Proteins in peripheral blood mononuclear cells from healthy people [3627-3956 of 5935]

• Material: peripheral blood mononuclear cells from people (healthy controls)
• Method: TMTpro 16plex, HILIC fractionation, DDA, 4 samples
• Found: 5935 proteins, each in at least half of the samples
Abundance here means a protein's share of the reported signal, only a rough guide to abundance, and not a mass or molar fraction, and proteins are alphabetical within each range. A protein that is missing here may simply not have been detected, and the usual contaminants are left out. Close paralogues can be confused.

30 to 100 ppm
• AATF
• ABHD11
• ACAT2
• ACOX3
• ADAM17
• ADCY7
• ADPRH
• AGFG2
• AGPAT5
• AHSG
• AIDA
• AKAP11
• ALDH7A1
• ALG11
• ARSA
• ASDURF
• ATAD1
• ATAD2B
• ATF2
• ATP11A
• ATP6V0A2
• ATXN2
• ATXN3
• AUP1
• BAG2
• BCCIP
• BLOC1S2
• BNIP1
• BRD7
• BRPF1
• BUD13
• C11orf98
• C17orf75
• CA1
• CASC3
• CASP6
• CBLB
• CCDC43
• CCDC90B
• CD180
• CD244
• CD6
• CD7
• CDC23
• CDC42BPB
• CEPT1
• CHD1L
• CHMP1B
• CLIP2
• CMPK2
• CNNM3
• CNPY2
• COASY
• COG6
• COL1A1
• COMMD3
• COMMD9
• COPS3
• CST3
• CTSH
• CUSTOS
• DAXX
• DAZAP1
• DCTPP1
• DDB2
• DDX47
• DENND10/DENND10P1
• DGAT1
• DNAJC10
• DNTTIP1
• DSN1
• DUSP12
• DUSP22
• ECE1
• EIF2B2
• EMB
• EMILIN2
• ENAH
• EPX
• ERGIC2
• EXOSC1
• EXOSC7
• F10
• FAHD2A/FAHD2B
• FAM136A
• FASTKD5
• FAU
• FBP2
• FNTB
• FXR2
• GC
• GGPS1
• GLRX
• GLRX5
• GNAZ
• GNB1
• GNE
• GNG5/GNG5B
• GOLM1
• GOLM2
• GOSR2
• GPCPD1
• GRSF1
• GSTZ1
• GTF2H3
• GTF3C1
• GTF3C5
• GUCY1B1
• GZMM
• HDDC2
• HIF1AN
• HIRIP3
• HNMT
• HSD17B7
• IBA57
• ICAM2
• IFIT1
• IGFBP2
• IPO4
• IRF2BPL
• ISYNA1
• ITCH
• ITIH4
• ITPKB
• ITPR3
• JPT2
• KALRN
• LDAH
• LENG8
• LGALS2
• LILRB3
• LRCH1
• LRRC8D
• LYPLA2
• LYSMD2
• MAIP1
• MALT1
• MAN2C1
• MAP4K2
• MAPK1IP1L
• MCEMP1
• MDM1
• MEAF6
• MED1
• MED8
• MEF2D
• MEMO1
• METAP1
• METTL26
• MGMT
• MIF
• MIS12
• MIX23
• MKI67
• MLYCD
• MMAA
• MMS19
• MMTAG2
• MPHOSPH8
• MPP7
• MRPL21
• MRPL24
• MRPL27
• MRPL45
• MRPL48
• MXRA7
• N4BP1
• NCAPH
• NDRG1
• NDRG3
• NDUFAF4
• NDUFB6
• NDUFB7
• NDUFB8
• NDUFS5
• NEMP1
• NEPRO
• NFYC
• NIN
• NIT1
• NLE1
• NOB1
• NOL9
• NRF1
• NSDHL
• NSMCE1
• NSMCE3
• NSMCE4A
• NSRP1
• NUBP2
• NUDT4/NUDT4B/NUDT11/…
• NUP58
• OASL
• OTUD4
• PAFAH1B2
• PCID2
• PCIF1
• PDK1
• PELO
• PGGHG
• PGM3
• PHF6
• PHKG2
• PILRA
• PIN1
• PLA2G4A
• PLBD2
• PLXNC1
• PMVK
• PNISR
• POGLUT3
• POLDIP2
• POLR1A
• POLR2D
• PON2
• POU2F2
• PPOX
• PPP2R2D
• PPP2R5C
• PPP3CB
• PPP6R2
• PRKD2
• PRPF18
• PSME4
• PTCD3
• PTK2
• PTPN22
• PTRHD1
• PWP1
• QNG1
• QSOX1
• QTRT1
• RAB21
• RAB2B
• RAF1
• RALGPS2
• RANBP9
• RARS2
• RBCK1
• RBM15B
• RBMX2
• RDH13
• RETSAT
• RIF1
• RMDN3
• RNGTT
• RRAGA/RRAGB
• RSL24D1
• RUSF1
• SAAL1
• SCAMP1
• SCFD2
• SCRN2
• SDE2
• SEMA4A
• SENP3
• SF3B5
• SFXN5
• SGTB
• SHARPIN
• SIKE1
• SIPA1L1
• SIT1
• SLC25A13
• SLC33A1
• SLC38A10
• SMARCAL1
• SMC1B
• SNRNP27
• SNX4
• SP140
• SPG11
• SPG21
• SRPK1
• SSU72
• ST6GAL1
• STEEP1
• STX12
• STX3
• STX6
• STXBP5
• SYPL1
• TAB1
• TAF1
• TAF2
• TAF5
• TAF6
• TAPT1
• TBC1D23
• TBC1D2B
• TCF20
• TDRD7
• TFCP2
• TGFB1I1
• THOC7
• TIMM8A
• TIMMDC1
• TLK1
• TMEM263
• TNFAIP8L2
• TNPO2
• TOMM34
• TRAM1
• TRAPPC5
• TRIM26
• TRIM65
• TRMT1L
• TSSK4
• TTC4
• TTR
• TXNDC17
• TXNRD2
• TYK2
• UBE2Q1
• UBE2R2
• UQCR10
• URI1
• USP16
• VAV2
• VPS37B
• WDR46
• XIAP
• ZBTB8OS
• ZC3H7A
• ZCCHC17
• ZMAT2
• ZMYM4
• ZNF148
• ZNF512B
• ZNF830